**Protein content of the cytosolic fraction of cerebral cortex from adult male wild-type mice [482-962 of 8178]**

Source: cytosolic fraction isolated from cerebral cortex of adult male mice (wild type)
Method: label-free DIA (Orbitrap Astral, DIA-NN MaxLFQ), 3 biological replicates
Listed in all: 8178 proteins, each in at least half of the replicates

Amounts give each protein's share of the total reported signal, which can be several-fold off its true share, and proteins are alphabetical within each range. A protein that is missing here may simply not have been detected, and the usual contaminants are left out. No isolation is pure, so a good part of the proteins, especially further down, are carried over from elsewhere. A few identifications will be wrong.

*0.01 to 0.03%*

| Gene | Accession | Known location |
| --- | --- | --- |
| Aak1 | Q3UHJ0 | cell membrane and membrane |
| Aars1 | Q8BGQ7 | cytoplasm and nucleus |
| Abi2 | P62484 | cell projection and lamellipodium |
| Abr | Q5SSL4 | cell projection and dendritic spine |
| Acat1 | Q8QZT1 | mitochondrion |
| Acat2 | Q8CAY6 | cytoplasm and cytosol |
| Acly | Q91V92 | cytoplasm and cytosol |
| Acsl4 | Q9QUJ7 | mitochondrion and peroxisome |
| Actn1 | Q7TPR4 | cytoplasm and cytoskeleton |
| Adap1 | Adap1 |  |
| Adk | P55264 | nucleus and cytoplasm |
| Adprs | Q8CG72 | nucleus and cytoplasm |
| Adss2 | P46664 | cytoplasm and mitochondrion |
| Ahcy | P50247 | cytoplasm and melanosome |
| Ak5 | Q920P5 | cytoplasm |
| Akap5 | D3YVF0 | postsynaptic recycling endosome membrane and cell projection |
| Akr1b10 | Akr1b10 |  |
| Akt1 | P31750 | cytoplasm and nucleus |
| Aldh1l1 | Q8R0Y6 | cytoplasm and cytosol |
| Aldh7a1 | Q9DBF1 | cytoplasm and cytosol |
| Amt | Q8CFA2 | mitochondrion |
| Anapc1 | P53995 |  |
| Ank2 | Q8C8R3 | cytoplasm and cytoskeleton |
| Anxa7 | Q07076 |  |
| Ap1g1 | P22892 | Golgi and cytoplasmic vesicle |
| Ap3b2 | Q9JME5 | cytoplasmic vesicle and clathrin-coated vesicle membrane |
| Ap3d1 | O54774 | cytoplasm and Golgi |
| App | P12023 | cell membrane and membrane |
| Aqp4 | P55088 | cell membrane and basolateral cell membrane |
| Arf4 | P61750 | Golgi and membrane |
| Arhgap1 | Q5FWK3 | cytoplasm |
| Arl3 | Q9WUL7 | Golgi and cytoplasm |
| Arl8a | Q8VEH3 | late endosome membrane and lysosome |
| Arpc5 | Q9CPW4 | cytoplasm and cytoskeleton |
| Arpc5l | Q9D898 | cytoplasm and cytoskeleton |
| Aspa | Q8R3P0 | cytoplasm and nucleus |
| Ass1 | P16460 | cytoplasm and cytosol |
| Atic | Q9CWJ9 | cytoplasm and cytosol |
| Atl1 | Q8BH66 | endoplasmic reticulum and Golgi |
| Atp4a | Q64436 | apical cell membrane |
| Atp5f1c | Q91VR2 | mitochondrion |
| Atp5pb | Q9CQQ7 | mitochondrion |
| Atp5pd | Q9DCX2 | mitochondrion |
| Atp6ap1 | Q9R1Q9 | endoplasmic reticulum and cytoplasmic vesicle |
| Atp6v1g2 | Q9WTT4 | melanosome and cytoplasmic vesicle |
| Atxn10 | P28658 | cytoplasm and perinuclear region |
| Basp1 | Q91XV3 | cell membrane and cell projection |
| Bcat1 | P24288 | cytoplasm |
| Bin1 | O08539 | nucleus and cytoplasm |
| Blvrb | Q923D2 | cytoplasm |
| Bpnt1 | Q9Z0S1 |  |
| C3 | P01027 | secreted and cell surface |
| Cab39 | Q06138 | cytoplasm |
| Cadm2 | Q8BLQ9 | cell membrane and synapse |
| Cadm3 | Q99N28 | cell membrane and cell junction |
| Camk2d | Q6PHZ2 | cell membrane and sarcolemma |
| Camk2g | Q923T9 | sarcoplasmic reticulum membrane |
| Canx | P35564 | endoplasmic reticulum and mitochondrion |
| Caprin1 | Q60865 | cytoplasm and cytoplasmic ribonucleoprotein granule |
| Ccar2 | Q8VDP4 | nucleus and cytoplasm |
| Cct2 | P80314 | cytoplasm |
| Cct3 | P80318 | cytoplasm |
| Cct5 | P80316 | cytoplasm and cytoskeleton |
| Cct7 | P80313 | cytoplasm |
| Cd47 | Q61735 | cell membrane |
| Cdc37 | Q61081 | cytoplasm |
| Cdc42 | P60766 | cell membrane and midbody |
| Cdipt | Q8VDP6 | endoplasmic reticulum and cell membrane |
| Cdk5 | P49615 | nucleus and cytoplasm |
| Cend1 | Q9JKC6 | membrane |
| Cit | P49025 | cytoplasm |
| Clasp2 | Q8BRT1 | cytoplasm and cytoskeleton |
| Clta | O08585 | cytoplasmic vesicle membrane and membrane |
| Cndp2 | Q9D1A2 | cytoplasm |
| Copb2 | O55029 | cytoplasm and cytosol |
| Copg1 | Q9QZE5 | cytoplasm and cytosol |
| Copg2 | Q9QXK3 | cytoplasm and cytosol |
| Cops3 | O88543 | cytoplasm and nucleus |
| Cops4 | O88544 | cytoplasm and nucleus |
| Cops5 | O35864 | cytoplasm and cytosol |
| Cops6 | O88545 | cytoplasm and nucleus |
| Cops7a | Q9CZ04 | cytoplasm and nucleus |
| Coro1b | Q9WUM3 | cytoplasm and cytoskeleton |
| Coro1c | Q9WUM4 | cell membrane and cell projection |
| Cox4i1 | P19783 | mitochondrion |
| Cpd | O89001 | cell membrane |
| Cplx2 | P84086 | cytoplasm and cytosol |
| Crk | Q64010 | cytoplasm and cell membrane |
| Cryab | P23927 | cytoplasm and cytosol |
| Csnk2a1 | Q60737 | nucleus |
| Csnk2b | P67871 | nucleus |
| Cst3 | P21460 | secreted |
| Cstb | Q62426 | cytoplasm |
| Ctbp1 | O88712 | cytoplasm and nucleus |
| Ctsb | P10605 | lysosome and melanosome |
| Ctsd | P18242 | lysosome and melanosome |
| Cttn | Q60598 | cytoplasm and cytoskeleton |
| Cul1 | Q9WTX6 |  |
| Cul4b | A2A432 | cytoplasm and nucleus |
| Cyc1 | Q9D0M3 | mitochondrion |
| Cyria | Q8BHZ0 | membrane |
| Dars1 | Q922B2 | cytoplasm |
| Dbi | P31786 | endoplasmic reticulum and Golgi |
| Dclk1 | Q9JLM8 |  |
| Dcps | Q9DAR7 | cytoplasm and nucleus |
| Dctn1 | O08788 | cytoplasm and cytoskeleton |
| Dctn2 | Q99KJ8 | cytoplasm and cytoskeleton |
| Ddb1 | Q3U1J4 | cytoplasm and nucleus |
| Ddt | O35215 | cytoplasm |
| Ddx1 | Q91VR5 | nucleus and cytoplasm |
| Ddx39b | Q9Z1N5 | nucleus and cytoplasm |
| Ddx3x | Q62167 | cell membrane and nucleus |
| Ddx3y | Q62095 | cytoplasm and nucleus |
| Ddx5 | Q61656 | nucleus and nucleolus |
| Dhx15 | O35286 | nucleus and nucleolus |
| Dlg2 | Q91XM9 | cell membrane and postsynaptic density |
| Dlg4 | Q62108 | cell membrane and postsynaptic density |
| Dlst | Q9D2G2 | mitochondrion and nucleus |
| Dmtn | Q9WV69 | cytoplasm and cytosol |
| Dmxl2 | Q8BPN8 | cytoplasmic vesicle and secretory vesicle |
| Dnaja2 | Q9QYJ0 | membrane |
| Dnajc5 | P60904 | cytoplasm and cytosol |
| Dnm2 | P39054 | cytoplasm and cytoskeleton |
| Dnm3 | Q8BZ98 | cytoplasm and cytoskeleton |
| Dpysl4 | O35098 | cytoplasm |
| Dpysl5 | Q9EQF6 | cytoplasm |
| Dtd1 | Q9DD18 | nucleus and cytoplasm |
| Dym | Q8CHY3 | cytoplasm and Golgi |
| Dync1li1 | Q8R1Q8 | cytoplasm and chromosome |
| Eea1 | Q8BL66 | cytoplasm and early endosome membrane |
| Eef1d | P57776 | nucleus |
| Eif2s3x | Q9Z0N1 | cytoplasm and cytosol |
| Eif3a | P23116 | cytoplasm and cytoskeleton |
| Eif3b | Q8JZQ9 | cytoplasm and stress granule |
| Eif3f | Q9DCH4 | cytoplasm |
| Eif3m | Q99JX4 | cytoplasm |
| Eif4a1 | P60843 | cytoplasm and perinuclear region |
| Eif4g3 | Q80XI3 |  |
| Eif4h | Q9WUK2 | cytoplasm and perinuclear region |
| Elob | P62869 | nucleus |
| Elp3 | Q9CZX0 | cytoplasm and nucleus |
| Epb41l1 | Q9Z2H5 | cytoplasm and cytoskeleton |
| Epb41l2 | O70318 | cytoplasm and cytoskeleton |
| Epb41l3 | Q9WV92 | cytoplasm and cytoskeleton |
| Epdr1 | Q99M71 | lysosome and secreted |
| Epm2aip1 | Q8VEH5 | endoplasmic reticulum |
| Epn1 | Q80VP1 | cytoplasm and cell membrane |
| Erc1 | Q99MI1 | cytoplasm and cytoskeleton |
| Erh | P84089 | nucleus |
| Exoc5 | Q3TPX4 | cytoplasm and midbody |
| Fabp7 | P51880 | cytoplasm |
| Farsb | Q9WUA2 | cytoplasm |
| Fau | P62862 | nucleus and cytoplasm |
| Fbxl16 | A2RT62 |  |
| Fh | P97807 | mitochondrion and cytoplasm |
| Fkbp4 | P30416 | cytoplasm and cytosol |
| Ftl1 | P29391 | cytoplasm and cytoplasmic vesicle |
| Fto | Q8BGW1 | nucleus and cytoplasm |
| G3bp2 | P97379 | cytoplasm and stress granule |
| Gad1 | P48318 |  |
| Gad2 | P48320 | cytoplasm and cytosol |
| Gars1 | Q9CZD3 | cytoplasm and mitochondrion |
| Gatd3 | Q9D172 | mitochondrion |
| Get3 | O54984 | cytoplasm and endoplasmic reticulum |
| Gfap | P03995 | cytoplasm |
| Gfus | P23591 |  |
| Glod4 | Q9CPV4 | mitochondrion |
| Glrx3 | Q9CQM9 | cytoplasm and cytosol |
| Gls | D3Z7P3 | mitochondrion and cytoplasm |
| Glud1 | P26443 | mitochondrion and endoplasmic reticulum |
| Gmps | Q3THK7 | cytoplasm and cytosol |
| Gna11 | P21278 | cell membrane and cytoplasm |
| Gnai1 | B2RSH2 | nucleus and cytoplasm |
| Gnb5 | P62881 | membrane |
| Gnl1 | P36916 |  |
| Gpd1 | P13707 | cytoplasm |
| Gpd2 | Q64521 | mitochondrion |
| Gphn | Q8BUV3 | postsynaptic cell membrane and cell membrane |
| Gps1 | Q99LD4 | cytoplasm and nucleus |
| Grb2 | Q60631 | nucleus and cytoplasm |
| Grhpr | Q91Z53 |  |
| Gsk3b | Q9WV60 | cytoplasm and nucleus |
| Gspt2 | Q149F3 | cytoplasm |
| H2ax | P27661 | nucleus and chromosome |
| H2bc23 | H2bc23 |  |
| Hagh | Q99KB8 | mitochondrion and cytoplasm |
| Hapln1 | Q9QUP5 | secreted and extracellular space |
| Hdgf | P51859 | nucleus and cytoplasm |
| Hdgfl2 | Q3UMU9 | cytoplasm and nucleus |
| Hexb | P20060 | lysosome and cytoplasmic vesicle |
| Hnrnpa0 | Q9CX86 | nucleus |
| Hnrnpa2b1 | O88569 | nucleus and nucleoplasm |
| Hnrnpa3 | Q8BG05 | nucleus |
| Hnrnpd | Q60668 | nucleus and cytoplasm |
| Hnrnpf | Q9Z2X1 | nucleus and nucleoplasm |
| Hnrnph1 | O35737 | nucleus and nucleoplasm |
| Hnrnpu | Q8VEK3 | nucleus and chromosome |
| Homer1 | Q9Z2Y3 | cytoplasm and postsynaptic density |
| Iars1 | Q8BU30 | cytoplasm and cytosol |
| Idh1 | O88844 | cytoplasm and cytosol |
| Idh3b | Idh3b |  |
| Idh3g | P70404 | mitochondrion |
| Idi1 | P58044 | peroxisome |
| Ina | P46660 |  |
| Inf2 | Q0GNC1 | cytoplasm and perinuclear region |
| Inpp1 | P49442 |  |
| Inpp4a | Q9EPW0 | early endosome membrane and recycling endosome membrane |
| Ipo5 | Q8BKC5 | cytoplasm and nucleus |
| Ipo7 | Q9EPL8 | cytoplasm and nucleus |
| Iqsec1 | Q8R0S2 | cytoplasm and nucleus |
| Itpa | Q9D892 | cytoplasm |
| Itpka | Q8R071 | cytoplasm and cytoskeleton |
| Kars1 | Q99MN1 | cytoplasm and cytosol |
| Kiaa0513 | Q8R0A7 |  |
| Kif3a | P28741 | cytoplasm and cytoskeleton |
| Kmt2a | P55200 | nucleus |
| Kras | P32883 | cell membrane and endomembrane system |
| Lancl1 | O89112 | cytoplasm and cell membrane |
| Lancl2 | Q9JJK2 | nucleus and cytoplasm |
| Lars1 | Q8BMJ2 | cytoplasm |
| Lasp1 | Q61792 | cytoplasm and cell cortex |
| Lcmt1 | Lcmt1 |  |
| Lin7c | O88952 | cell membrane and basolateral cell membrane |
| Lonp1 | Q8CGK3 | mitochondrion |
| Lta4h | P24527 | cytoplasm |
| Lxn | P70202 | cytoplasm |
| Lypla2 | Q9WTL7 | cytoplasm |
| Mal2 | Q8BI08 | cell membrane and apical cell membrane |
| Map2k4 | P47809 | cytoplasm and nucleus |
| Mapk10 | Q61831 | cytoplasm and membrane |
| Mapk3 | Q63844 | cytoplasm and nucleus |
| Mapre1 | Q61166 | cytoplasm and cytoskeleton |
| Mark2 | Q05512 | cell membrane and lateral cell membrane |
| Mat2a | Q3THS6 |  |
| Mat2b | Q99LB6 |  |
| Matr3 | Q8K310 | nucleus |
| Mettl26 | Q9DCS2 |  |
| Mlf2 | Q99KX1 | cytoplasm and nucleus |
| Mms19 | Q9D071 | nucleus and cytoplasm |
| Mtcl3 | Q6NZL0 | membrane |
| Myl6 | Q60605 |  |
| Myl6b | Q8CI43 |  |
| Myo5a | Q99104 |  |
| Nae1 | Q8VBW6 | cell membrane |
| Nap1l4 | Q78ZA7 | nucleus and cytoplasm |
| Napa | Q9DB05 | cell membrane |
| Nars1 | Q8BP47 | cytoplasm |
| Naxe | Q8K4Z3 | mitochondrion and secreted |
| Nbea | Q9EPN1 | membrane and endomembrane system |
| Ncald | Q91X97 |  |
| Ndrg3 | Q9QYF9 |  |
| Ndrg4 | Q8BTG7 | cytoplasm and cytosol |
| Ndufa10 | Q99LC3 | mitochondrion |
| Ndufs1 | Q91VD9 | mitochondrion |
| Ndufs3 | Q9DCT2 | mitochondrion |
| Necap1 | Q9CR95 | cytoplasmic vesicle and clathrin-coated vesicle membrane |
| Negr1 | Q80Z24 | cell membrane |
| Nmt1 | O70310 | cytoplasm and cytosol |
| Nol9 | Q3TZX8 | nucleus and nucleolus |
| Nova1 | Q9JKN6 | nucleus |
| Nrcam | Q810U4 | cell membrane and cell projection |
| Nsfl1c | Q9CZ44 | nucleus and Golgi |
| Nt5c | Q9JM14 | cytoplasm |
| Nt5c3a | Q9D020 | cytoplasm |
| Nudc | O35685 | cytoplasm and cytoskeleton |
| Nutf2 | P61971 | cytoplasm and cytosol |
| Ogdh | Q60597 | mitochondrion and nucleus |
| Omg | Q63912 | cell membrane |
| Opcml | Opcml |  |
| Osbp | Q3B7Z2 | cytoplasm and cytosol |
| Osbpl1a | Q91XL9 | late endosome |
| Oxct1 | Q9D0K2 | mitochondrion |
| Oxr1 | Q4KMM3 | mitochondrion and nucleus |
| P2ry12 | Q9CPV9 | cell membrane |
| P4hb | P09103 | endoplasmic reticulum and melanosome |
| Pa2g4 | P50580 | cytoplasm and nucleus |
| Pabpc4 | Pabpc4 |  |
| Pacs1 | Q8K212 | Golgi |
| Pafah1b3 | Q61205 | cytoplasm |
| Pcif1 | P59114 | nucleus |
| Pdcd6ip | Q9WU78 | cytoplasm and cytosol |
| Pde1a | Q61481 | cell projection and cilium |
| Pde2a | Q922S4 | cytoplasm and mitochondrion |
| Pdhb | Q9D051 | mitochondrion |
| Pgd | Q9DCD0 | cytoplasm |
| Pgls | Q9CQ60 | cytoplasm |
| Pgm1 | Q9D0F9 | cytoplasm |
| Pgp | Q8CHP8 |  |
| Phactr3 | Q8BYK5 | nucleus |
| Pi4ka | E9Q3L2 | cytoplasm and cell membrane |
| Pih1d1 | Q9CQJ2 | nucleus |
| Pin1 | Q9QUR7 | nucleus and cytoplasm |
| Pip4k2b | Q80XI4 | endoplasmic reticulum and cell membrane |
| Pip4k2c | Q91XU3 | endoplasmic reticulum and cytoplasm |
| Pip5k1c | O70161 | cell membrane and endomembrane system |
| Plcb1 | Q9Z1B3 | nucleus and cytoplasm |
| Plpbp | Q9Z2Y8 |  |
| Ppm1a | P49443 | nucleus and cytoplasm |
| Ppme1 | Q8BVQ5 |  |
| Ppp1cb | P62141 | cytoplasm and nucleus |
| Ppp1r7 | Q3UM45 | nucleus |
| Ppp2r5d | Ppp2r5d |  |
| Ppp2r5e | Q61151 | cytoplasm |
| Ppp5c | Q60676 | nucleus and cytoplasm |
| Prdx3 | P20108 | mitochondrion and cytoplasm |
| Prkar1a | Q9DBC7 | cell membrane |
| Prkar2a | P12367 | cytoplasm and cell membrane |
| Prkca | P20444 | cytoplasm and cell membrane |
| Prkce | P16054 | cytoplasm and cytoskeleton |
| Prmt1 | Q9JIF0 | nucleus and nucleoplasm |
| Prnp | P04925 | cell membrane and Golgi |
| Prps1 | Q9D7G0 |  |
| Prrt2 | E9PUL5 | cell membrane and presynaptic cell membrane |
| Psat1 | Q99K85 |  |
| Psma3 | O70435 | cytoplasm and nucleus |
| Psmb3 | Q9R1P1 | cytoplasm and nucleus |
| Psmb4 | P99026 | cytoplasm and nucleus |
| Psmb7 | P70195 | cytoplasm and nucleus |
| Psmc1 | P62192 | cytoplasm and nucleus |
| Psmc2 | P46471 | cytoplasm |
| Psmc3 | O88685 | cytoplasm and nucleus |
| Psmc4 | P54775 | cytoplasm and nucleus |
| Psmc5 | P62196 | cytoplasm and nucleus |
| Psmc6 | P62334 | cytoplasm and nucleus |
| Psmd1 | Q3TXS7 |  |
| Psmd11 | Q8BG32 |  |
| Psmd12 | Q9D8W5 |  |
| Psmd13 | Q9WVJ2 |  |
| Psmd14 | O35593 |  |
| Psmd3 | P14685 |  |
| Psmd4 | O35226 |  |
| Psmd6 | Q99JI4 |  |
| Psmd7 | P26516 |  |
| Psmd8 | Q9CX56 |  |
| Psme3 | P61290 | nucleus and cytoplasm |
| Ptgds | O09114 | rough endoplasmic reticulum and nucleus |
| Ptges3 | Q9R0Q7 | cytoplasm |
| Ptk2b | Q9QVP9 | cytoplasm and perinuclear region |
| Pygm | Q9WUB3 |  |
| Pzp | Q61838 | secreted |
| Qdpr | Q8BVI4 |  |
| Rab11fip2 | G3XA57 | cell membrane and recycling endosome membrane |
| Rab12 | P35283 | recycling endosome membrane and lysosome |
| Rab1b | Q9D1G1 | cytoplasm and membrane |
| Rab35 | Q6PHN9 | cell membrane and membrane |
| Rab5a | Q9CQD1 | cell membrane and early endosome membrane |
| Rab5b | P61021 | cell membrane and early endosome membrane |
| Rab6b | P61294 | Golgi and endoplasmic reticulum |
| Rabep1 | O35551 | cytoplasm and early endosome |
| Rad23b | P54728 | nucleus and cytoplasm |
| Rala | P63321 | cell membrane and cleavage furrow |
| Ranbp1 | P34022 |  |
| Rap1b | Q99JI6 | cell membrane and cytoplasm |
| Rars1 | Q9D0I9 | cytoplasm and cytosol |
| Rasgrf2 | P70392 | cytoplasm and cell membrane |
| Rbbp9 | O88851 |  |
| Rcan1 | Q9JHG6 |  |
| Reep5 | Q60870 | endoplasmic reticulum and sarcoplasmic reticulum membrane |
| Rhoa | Q9QUI0 | cell membrane and cytoplasm |
| Rida | P52760 | cytoplasm and nucleus |
| Rin1 | Q921Q7 | cytoplasm and membrane |
| Rnf14 | Q9JI90 | cytoplasm and nucleus |
| Rnf214 | Q8BFU3 |  |
| Rnmt | Q9D0L8 | nucleus |
| Rock2 | P70336 | cytoplasm and cell membrane |
| Rogdi | Q3TDK6 | nucleus and presynapse |
| Rph3a | P47708 | cytoplasmic vesicle and secretory vesicle |
| Rpl10 | Q6ZWV3 | cytoplasm |
| Rpl17 | Q9CPR4 | cytoplasm |
| Rpl18a | P62717 | cytoplasm |
| Rpl19 | P84099 | cytoplasm |
| Rpl22 | P67984 | cytoplasm |
| Rpl24 | Q8BP67 | cytoplasm |
| Rpl26 | P61255 | cytoplasm |
| Rpl29 | P47915 | cytoplasm |
| Rpl30 | P62889 | cytoplasm |
| Rpl32 | P62911 | cytoplasm |
| Rpl34 | Q9D1R9 | cytoplasm and cytosol |
| Rpl35 | Q6ZWV7 | cytoplasm |
| Rpl36 | P47964 | cytoplasm and cytosol |
| Rpl36a | P83882 | cytoplasm |
| Rpl38 | Q9JJI8 | cytoplasm |
| Rpl39 | P62892 | cytoplasm |
| Rpl7 | P14148 | cytoplasm |
| Rpl9 | P51410 | cytoplasm |
| Rps12 | P63323 | nucleus and nucleolus |
| Rps17 | P63276 | cytoplasm and nucleus |
| Rps27 | Q6ZWU9 | cytoplasm and nucleus |
| Rps28 | P62858 | cytoplasm and cytosol |
| Rps29 | P62274 | cytoplasm and cytosol |
| Rps5 | P97461 | cytoplasm and nucleus |
| Rtcb | Q99LF4 | nucleus and cytoplasm |
| Rufy3 | Q9D394 | cytoplasm and endomembrane system |
| S100a1 | P56565 | cytoplasm and sarcoplasmic reticulum |
| Sae1 | Q9R1T2 | nucleus |
| Sar1b | Q9CQC9 | endoplasmic reticulum and Golgi |
| Sec16a | E9QAT4 | endoplasmic reticulum and Golgi |
| Sec23ip | Q6NZC7 | cytoplasmic vesicle and copii-coated vesicle membrane |
| Sepsecs | Q6P6M7 | cytoplasm |
| Septin3 | Q9Z1S5 | cytoplasm and cytoskeleton |
| Septin8 | Q8CHH9 | cytoplasm and cytoskeleton |
| Serpina1a | P07758 | secreted |
| Serpina1d | Q00897 | secreted |
| Serpina3k | P07759 | secreted |
| Set | Q9EQU5 | cytoplasm and cytosol |
| Sh3glb2 | Q8R3V5 | cytoplasm |
| Sirt2 | Q8VDQ8 | nucleus and cytoplasm |
| Skp1 | Q9WTX5 |  |
| Slc25a12 | Q8BH59 | mitochondrion |
| Slc25a18 | Q9DB41 | mitochondrion |
| Slc25a22 | Q9D6M3 | mitochondrion |
| Slc2a3 | P32037 | cell membrane and perikaryon |
| Slc3a2 | P10852 | apical cell membrane and cell membrane |
| Slc4a4 | O88343 | basolateral cell membrane and cell membrane |
| Slc6a11 | P31650 | cell membrane |
| Slc8a2 | Q8K596 | cell membrane and basolateral cell membrane |
| Slk | O54988 | cytoplasm |
| Sms | P97355 |  |
| Snap47 | Q8R570 | endomembrane system and cytoplasm |
| Sncg | Q9Z0F7 | cytoplasm and perinuclear region |
| Snx1 | Q9WV80 | endosome membrane and Golgi |
| Sod2 | P09671 | mitochondrion |
| Spr | Q64105 | cytoplasm |
| Srcin1 | Q9QWI6 | cytoplasm and cytoskeleton |
| Srr | Q9QZX7 |  |
| Srsf3 | P84104 | nucleus and cytoplasm |
| Srsf4 | Q8VE97 | nucleus |
| Srsf7 | Q8BL97 | nucleus and cytoplasm |
| Ssb | P32067 | nucleus |
| St13 | Q99L47 | cytoplasm |
| Strap | Q9Z1Z2 | cytoplasm and nucleus |
| Sub1 | P11031 | nucleus |
| Sucla2 | Q9Z2I9 | mitochondrion |
| Sult4a1 | P63046 | cytoplasm |
| Sumo3 | Q9Z172 | cytoplasm and nucleus |
| Syncrip | Q7TMK9 | nucleus and nucleoplasm |
| Syngap1 | F6SEU4 | membrane and synapse |
| Tagln | P37804 | cytoplasm |
| Tbrg4 | Q91YM4 | mitochondrion |
| Tcp1 | P11983 | cytoplasm and cytosol |
| Tf | Q921I1 | secreted |
| Tfg | Tfg |  |
| Thop1 | Q8C1A5 | cytoplasm |
| Tiam1 | Q60610 | cell junction and cell membrane |
| Tmod2 | Q9JKK7 | cytoplasm and cytoskeleton |
| Tnpo2 | Q99LG2 | cytoplasm and nucleus |
| Tollip | Q9QZ06 | cytoplasm and endosome |
| Tom1l2 | Q5SRX1 |  |
| Tpp2 | Q64514 | cytoplasm and nucleus |
| Tpr | F6ZDS4 | nucleus and nuclear pore complex |
| Tpt1 | P63028 | cytoplasm |
| Trappc3 | O55013 | Golgi and endoplasmic reticulum |
| Trappc8 | Trappc8 |  |
| Trim2 | Q9ESN6 | cytoplasm |
| Tsn | Q62348 | cytoplasm and nucleus |
| Tspan13 | Q9D8C2 | membrane |
| Tspan7 | Q62283 | membrane |
| Twf2 | Q9Z0P5 | cytoplasm and cytoskeleton |
| Txnl1 | Q8CDN6 | cytoplasm and nucleus |
| Uba2 | Q9Z1F9 | cytoplasm and nucleus |
| Ube2k | P61087 | cytoplasm |
| Ube2m | P61082 |  |
| Ube2v1 | Q9CZY3 | nucleus |
| Ube4a | E9Q735 | cytoplasm |
| Ubtf | P25976 | nucleus and nucleolus |
| Ubxn6 | Q99PL6 | cytoplasm and cytosol |
| Uchl3 | Q9JKB1 | cytoplasm |
| Ugp2 | Q91ZJ5 | cytoplasm |
| Uqcrc1 | Q9CZ13 | mitochondrion |
| Uqcrfs1 | Q9CR68 | mitochondrion |
| Uqcrq | Q9CQ69 | mitochondrion |
| Vapa | Q9WV55 | endoplasmic reticulum and cell membrane |
| Vapb | Q9QY76 | endoplasmic reticulum |
| Vcan | Q62059 | secreted and extracellular space |
| Vcpip1 | Q8CDG3 | nucleus and cytoplasm |
| Vps35 | Q9EQH3 | cytoplasm and membrane |
| Wasf1 | Q8R5H6 | cytoplasm and cytoskeleton |
| Wbp2 | P97765 | cytoplasm and nucleus |
| Xpo1 | Q6P5F9 | cytoplasm and nucleus |
| Yars1 | Q91WQ3 | cytoplasm and nucleus |
| Zer1 | Q80ZJ6 |  |